CALB2 – Uncharacterized protein in Cavia porcellus [H0VGS0]

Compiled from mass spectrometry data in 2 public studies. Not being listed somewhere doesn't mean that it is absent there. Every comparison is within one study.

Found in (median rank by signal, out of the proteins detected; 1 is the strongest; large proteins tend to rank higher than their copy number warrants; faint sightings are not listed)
- cochlea — rank 22 of 1300 (1 study)
- retina — rank 360 of 6600 (1 study)
- sclera — rank 2100 of 6100 (1 study)
- choroid — rank 2300 of 6700 (1 study)